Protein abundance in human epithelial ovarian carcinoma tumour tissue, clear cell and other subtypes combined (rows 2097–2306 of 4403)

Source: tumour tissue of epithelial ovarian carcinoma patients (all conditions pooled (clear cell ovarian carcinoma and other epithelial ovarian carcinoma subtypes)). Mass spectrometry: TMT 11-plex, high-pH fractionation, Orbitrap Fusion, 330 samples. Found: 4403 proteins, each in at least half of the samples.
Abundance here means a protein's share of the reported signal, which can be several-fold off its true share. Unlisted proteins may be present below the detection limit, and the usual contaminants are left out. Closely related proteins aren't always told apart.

Prolyl 4-hydroxylase subunit alpha-2 (P4HA2): 48 ppm; Estrogen receptor (ESR1): 48 ppm; Small ribosomal subunit protein uS5m (MRPS5): 48 ppm; Protein CDV3 homolog (CDV3): 48 ppm; ADP-ribosylation factor GTPase-activating protein 2 (ARFGAP2): 48 ppm; WD repeat-containing protein 18 (WDR18): 48 ppm; Large proline-rich protein BAG6 (BAG6): 48 ppm; ATP synthase F(0) complex subunit f, mitochondrial (ATP5MF): 48 ppm; Prostacyclin synthase (PTGIS): 48 ppm; CAP-Gly domain-containing linker protein 1 (CLIP1): 48 ppm; Matrilin-2 (MATN2): 47 ppm, found in 310 of 330; Paired amphipathic helix protein Sin3a (SIN3A): 47 ppm; Lysophosphatidylcholine acyltransferase 1 (LPCAT1): 47 ppm; NudC domain-containing protein 1 (NUDCD1): 47 ppm; NADH dehydrogenase [ubiquinone] 1 beta subcomplex subunit 11, mitochondrial (NDUFB11): 47 ppm; Nuclear RNA export factor 1 (NXF1): 47 ppm; U6 snRNA-associated Sm-like protein LSm7 (LSM7): 47 ppm; Mitochondrial antiviral-signaling protein (MAVS): 47 ppm; Acyl-CoA-binding protein (DBI): 47 ppm; SH3 and PX domain-containing protein 2B (SH3PXD2B): 47 ppm; GTP-binding protein Rheb (RHEB): 47 ppm; Golgin subfamily A member 3 (GOLGA3): 47 ppm; Gasdermin-D (GSDMD): 47 ppm; Ferrochelatase, mitochondrial (FECH): 47 ppm; CDKN2A-interacting protein (CDKN2AIP): 47 ppm; NAD kinase 2, mitochondrial (NADK2): 47 ppm; Tumor protein D53 (TPD52L1): 47 ppm; Stromal interaction molecule 1 (STIM1): 47 ppm; C-Jun-amino-terminal kinase-interacting protein 4 (SPAG9): 47 ppm.
Ubiquitin-fold modifier-conjugating enzyme 1 (UFC1): 47 ppm; m7GpppX diphosphatase (DCPS): 47 ppm, found in 320 of 330; YTH domain-containing protein 1 (YTHDC1): 46 ppm; Zinc finger protein neuro-d4 (DPF1): 46 ppm; Bone marrow stromal antigen 2 (BST2): 46 ppm; Ribose-phosphate pyrophosphokinase 1 (PRPS1): 46 ppm; Pyrroline-5-carboxylate reductase 2 (PYCR2): 46 ppm; Ras GTPase-activating protein-binding protein 2 (G3BP2): 46 ppm; S-phase kinase-associated protein 1 (SKP1): 46 ppm; 2-hydroxyacyl-CoA lyase 2 (ILVBL): 46 ppm; F-actin-uncapping protein LRRC16A (CARMIL1): 46 ppm, found in 320 of 330; G-protein coupled receptor family C group 5 member C (GPRC5C): 46 ppm; Polypeptide N-acetylgalactosaminyltransferase 11 (GALNT11): 46 ppm, found in 320 of 330; Heme-binding protein 2 (HEBP2): 46 ppm; Guanine nucleotide-binding protein-like 3 (GNL3): 46 ppm; mRNA cap guanine-N(7) methyltransferase (RNMT): 46 ppm; Epidermal growth factor receptor kinase substrate 8 (EPS8): 46 ppm; Anamorsin (CIAPIN1): 46 ppm; Transcription elongation factor SPT5 (SUPT5H): 46 ppm; Ras-related protein Rab-5A (RAB5A): 46 ppm; Vesicle-associated membrane protein 8 (VAMP8): 45 ppm; B-cell lymphoma/leukemia 11B (BCL11B): 45 ppm; Methylosome protein WDR77 (WDR77): 45 ppm; Thy-1 membrane glycoprotein (THY1): 45 ppm; NADH dehydrogenase [ubiquinone] 1 alpha subcomplex subunit 13 (NDUFA13): 45 ppm; 26S proteasome non-ATPase regulatory subunit 9 (PSMD9): 45 ppm; Major facilitator superfamily domain-containing protein 10 (MFSD10): 45 ppm; Methionine aminopeptidase 2 (METAP2): 45 ppm; Microsomal glutathione S-transferase 1 (MGST1): 45 ppm.
High affinity immunoglobulin epsilon receptor subunit gamma (FCER1G): 45 ppm; Protein AHNAK2 (AHNAK2): 45 ppm, found in 310 of 330; GrpE protein homolog 1, mitochondrial (GRPEL1): 45 ppm; V-type proton ATPase subunit D (ATP6V1D): 45 ppm, found in 320 of 330; ATPase WRNIP1 (WRNIP1): 45 ppm; Phospholipid-transporting ATPase IH (ATP11A): 44 ppm; Ras-related protein R-Ras2 (RRAS2): 44 ppm; Endoplasmic reticulum junction formation protein lunapark (LNPK): 44 ppm; Tumor susceptibility gene 101 protein (TSG101): 44 ppm; Actin-like protein 6B (ACTL6B): 44 ppm; Serine/threonine-protein phosphatase 5 (PPP5C): 44 ppm; V-set domain-containing T-cell activation inhibitor 1 (VTCN1): 44 ppm; HLA class I histocompatibility antigen, C alpha chain (HLA-C): 44 ppm; Serine/threonine-protein kinase WNK1 (WNK1): 44 ppm; Sialate O-acetylesterase (SIAE): 44 ppm; Leydig cell tumor 10 kDa protein homolog (C19orf53): 44 ppm, found in 310 of 330; Tensin-3 (TNS3): 44 ppm; Ribosome biogenesis protein BOP1 (BOP1): 44 ppm; Tubulin polymerization-promoting protein family member 3 (TPPP3): 44 ppm, found in 320 of 330; Ubiquitin carboxyl-terminal hydrolase 39 (USP39): 44 ppm; Ragulator complex protein LAMTOR1 (LAMTOR1): 44 ppm; Myosin phosphatase Rho-interacting protein (MPRIP): 44 ppm; Nuclear pore complex protein Nup153 (NUP153): 44 ppm; Serine/threonine-protein kinase mTOR (MTOR): 44 ppm; Cysteine and glycine-rich protein 2 (CSRP2): 44 ppm; Fatty acid CoA ligase Acsl3 (ACSL3): 44 ppm; Immunoglobulin lambda variable 3-19 (IGLV3-19): 44 ppm, found in 320 of 330; Actin nucleation-promoting factor WASL (WASL): 44 ppm; Bleomycin hydrolase (BLMH): 44 ppm.
Enolase-phosphatase E1 (ENOPH1): 44 ppm; Large ribosomal subunit protein uL3m (MRPL3): 43 ppm; YTH domain-containing family protein 3 (YTHDF3): 43 ppm, found in 320 of 330; Vesicle-associated membrane protein 2 (VAMP2): 43 ppm; Receptor-type tyrosine-protein phosphatase F (PTPRF): 43 ppm; Sister chromatid cohesion protein PDS5 homolog B (PDS5B): 43 ppm; Tubulin beta-2A chain (TUBB2A): 43 ppm; Unconventional myosin-XVIIIa (MYO18A): 43 ppm, found in 320 of 330; Endophilin-B2 (SH3GLB2): 43 ppm; Abl interactor 1 (ABI1): 43 ppm; Secretory carrier-associated membrane protein 4 (SCAMP4): 43 ppm; AT-rich interactive domain-containing protein 1A (ARID1A): 43 ppm; Exocyst complex component 5 (EXOC5): 43 ppm, found in 320 of 330; DNA-directed RNA polymerases I, II, and III subunit RPABC1 (POLR2E): 43 ppm; Mannose-1-phosphate guanylyltransferase regulatory subunit alpha (GMPPA): 43 ppm; ELKS/Rab6-interacting/CAST family member 1 (ERC1): 43 ppm; Gamma-adducin (ADD3): 43 ppm; Chaperone Ric-8A (RIC8A): 43 ppm; Ras-related protein R-Ras (RRAS): 43 ppm; Inhibin alpha chain (INHA): 43 ppm; U6 snRNA-associated Sm-like protein LSm6 (LSM6): 43 ppm, found in 320 of 330; Acyl-coenzyme A thioesterase 13 (ACOT13): 43 ppm; Brain acid soluble protein 1 (BASP1): 43 ppm; Malonate--CoA ligase ACSF3, mitochondrial (ACSF3): 42 ppm; Unconventional myosin-Ie (MYO1E): 42 ppm, found in 320 of 330; MMS19 nucleotide excision repair protein homolog (MMS19): 42 ppm; NADH dehydrogenase [ubiquinone] iron-sulfur protein 7, mitochondrial (NDUFS7): 42 ppm; ATP-dependent RNA helicase DDX54 (DDX54): 42 ppm; Osteoclast-stimulating factor 1 (OSTF1): 42 ppm.
Histone-arginine methyltransferase CARM1 (CARM1): 42 ppm; Nuclear pore complex protein Nup160 (NUP160): 42 ppm; Lysine-specific histone demethylase 1A (KDM1A): 42 ppm; Dipeptidyl peptidase 2 (DPP7): 42 ppm; Adaptin ear-binding coat-associated protein 2 (NECAP2): 42 ppm; Platelet-activating factor acetylhydrolase IB subunit alpha2 (PAFAH1B2): 42 ppm; NADH dehydrogenase [ubiquinone] 1 alpha subcomplex subunit 2 (NDUFA2): 42 ppm; Nucleolar complex protein 2 homolog (NOC2L): 42 ppm; Complement component C8 gamma chain (C8G): 42 ppm; Symplekin (SYMPK): 42 ppm; Solute carrier family 12 member 7 (SLC12A7): 42 ppm; Legumain (LGMN): 42 ppm; Vacuolar protein-sorting-associated protein 36 (VPS36): 42 ppm; Phospholipase B-like 1 (PLBD1): 42 ppm; Cilia- and flagella-associated protein 20 (CFAP20): 42 ppm; NADH dehydrogenase [ubiquinone] 1 beta subcomplex subunit 5, mitochondrial (NDUFB5): 42 ppm, found in 300 of 330; Glycine dehydrogenase (decarboxylating), mitochondrial (GLDC): 42 ppm; Dynein axonemal assembly factor 5 (DNAAF5): 41 ppm; Neurolysin, mitochondrial (NLN): 41 ppm; Metallothionein-1E (MT1E): 41 ppm, found in 240 of 330; D-glutamate cyclase, mitochondrial (DGLUCY): 41 ppm, found in 320 of 330; Large ribosomal subunit protein bL12m (MRPL12): 41 ppm; Dual specificity mitogen-activated protein kinase kinase 3 (MAP2K3): 41 ppm; Proteasome inhibitor PI31 subunit (PSMF1): 41 ppm; ATP synthase peripheral stalk subunit F6, mitochondrial (ATP5PF): 41 ppm; Protein Niban 1 (NIBAN1): 41 ppm, found in 320 of 330; Mitochondrial amidoxime reducing component 2 (MTARC2): 41 ppm; Thymocyte nuclear protein 1 (THYN1): 41 ppm, found in 320 of 330; Guanine nucleotide-binding protein subunit alpha-11 (GNA11): 41 ppm.
DAZ-associated protein 1 (DAZAP1): 41 ppm; Deaminated glutathione amidase (NIT1): 41 ppm, found in 320 of 330; Integrin alpha-5 (ITGA5): 41 ppm, found in 320 of 330; Astrocytic phosphoprotein PEA-15 (PEA15): 41 ppm; Myosin regulatory light polypeptide 9 (MYL9): 41 ppm; Neutral cholesterol ester hydrolase 1 (NCEH1): 41 ppm; Cdc42-interacting protein 4 (TRIP10): 41 ppm; Protein argonaute-2 (AGO2): 41 ppm; Inosine-5'-monophosphate dehydrogenase 1 (IMPDH1): 41 ppm; SNW domain-containing protein 1 (SNW1): 41 ppm; Plasma alpha-L-fucosidase (FUCA2): 40 ppm, found in 310 of 330; Glutaminase kidney isoform, mitochondrial (GLS): 40 ppm, found in 320 of 330; U3 small nucleolar RNA-interacting protein 2 (RRP9): 40 ppm, found in 320 of 330; Sulfotransferase 1A1 (SULT1A1): 40 ppm, found in 300 of 330; GH3 domain-containing protein (GHDC): 40 ppm; Gamma-synuclein (SNCG): 40 ppm, found in 270 of 330; Protein mono-ADP-ribosyltransferase PARP9 (PARP9): 40 ppm; Fumarylacetoacetase (FAH): 40 ppm; mRNA export factor RAE1 (RAE1): 40 ppm; Ceramide synthase 2 (CERS2): 40 ppm; Integrin alpha-2 (ITGA2): 40 ppm, found in 320 of 330; Translation initiation factor eIF2B subunit delta (EIF2B4): 40 ppm; Glutamine synthetase (GLUL): 40 ppm; Ribosome quality control complex subunit NEMF (NEMF): 40 ppm; Protein FAM83H (FAM83H): 40 ppm; Large ribosomal subunit protein bL19m (MRPL19): 40 ppm; Transmembrane protein 245 (TMEM245): 40 ppm; Cytosolic purine 5'-nucleotidase (NT5C2): 40 ppm; Hepatoma-derived growth factor-related protein 3 (HDGFL3): 40 ppm.
U4/U6 small nuclear ribonucleoprotein Prp4 (PRPF4): 40 ppm; G1/S-specific cyclin-E1 (CCNE1): 40 ppm; UDP-N-acetylglucosamine--peptide N-acetylglucosaminyltransferase 110 kDa subunit (OGT): 40 ppm; L-2-hydroxyglutarate dehydrogenase, mitochondrial (L2HGDH): 40 ppm; Isobutyryl-CoA dehydrogenase, mitochondrial (ACAD8): 40 ppm, found in 320 of 330; Ras-related protein Rab-9A (RAB9A): 40 ppm; U6 snRNA-associated Sm-like protein LSm3 (LSM3): 40 ppm; Exocyst complex component 3 (EXOC3): 40 ppm; Epidermal growth factor receptor substrate 15 (EPS15): 39 ppm; HCLS1-binding protein 3 (HS1BP3): 39 ppm; Serine/threonine-protein kinase N2 (PKN2): 39 ppm; C-type mannose receptor 2 (MRC2): 39 ppm; Signal peptidase complex catalytic subunit SEC11A (SEC11A): 39 ppm, found in 320 of 330; Retinaldehyde dehydrogenase 3 (ALDH1A3): 39 ppm; Arf-GAP with coiled-coil, ANK repeat and PH domain-containing protein 2 (ACAP2): 39 ppm; Plakophilin-4 (PKP4): 39 ppm; NEDD8-activating enzyme E1 regulatory subunit (NAE1): 39 ppm; Succinyl-CoA:3-ketoacid coenzyme A transferase 1, mitochondrial (OXCT1): 39 ppm; Translin-associated protein X (TSNAX): 39 ppm, found in 320 of 330; Protein transport protein Sec24A (SEC24A): 39 ppm; Insulin-like growth factor-binding protein complex acid labile subunit (IGFALS): 39 ppm; Proto-oncogene tyrosine-protein kinase Src (SRC): 39 ppm; Ankyrin-1 (ANK1): 39 ppm; Uveal autoantigen with coiled-coil domains and ankyrin repeats (UACA): 39 ppm; Protein PAXX (PAXX): 39 ppm, found in 320 of 330; Alpha-1,3-mannosyl-glycoprotein 2-beta-N-acetylglucosaminyltransferase (MGAT1): 39 ppm; Eukaryotic translation initiation factor 3 subunit M (EIF3M): 39 ppm; DNA excision repair protein ERCC-1 (ERCC1): 38 ppm; Extracellular matrix protein 1 (ECM1): 38 ppm.
STAM-binding protein (STAMBP): 38 ppm, found in 320 of 330; Adapter molecule crk (CRK): 38 ppm; Endoglin (ENG): 38 ppm; F-box only protein 22 (FBXO22): 38 ppm; E3 ubiquitin-protein ligase TRIP12 (TRIP12): 38 ppm; Guanylate-binding protein 2 (GBP2): 38 ppm, found in 310 of 330; Carnitine O-acetyltransferase (CRAT): 38 ppm.